SAOUHSC_02581 DUF1641 domain-containing protein in Staphylococcus aureus [Q2FVW0]

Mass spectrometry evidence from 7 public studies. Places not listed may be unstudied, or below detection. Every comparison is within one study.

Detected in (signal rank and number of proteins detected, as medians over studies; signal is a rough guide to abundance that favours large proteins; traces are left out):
  cultured cells | no. 710 of 1500 (6 studies, 220 to 800)

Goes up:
  A549 cell infection environment vs TSB medium, in ciprofloxacin-sensitive Staphylococcus aureus (strain NCTC 8325 background): 10× (n=3)

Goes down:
  monensin-resistant mutant 2 vs susceptible parent strain, in Staphylococcus aureus USA300 JE2 strains grown in Mueller-Hinton broth: 2× (n=2)
  monensin-resistant mutant 4 vs susceptible parent strain, in Staphylococcus aureus USA300 JE2 strains grown in Mueller-Hinton broth: 2.2× (n=2)
  3.13 µM I16 vs DMSO, stationary phase, in Staphylococcus aureus NCTC 8325 cultures in stationary growth phase: 13× (n=3)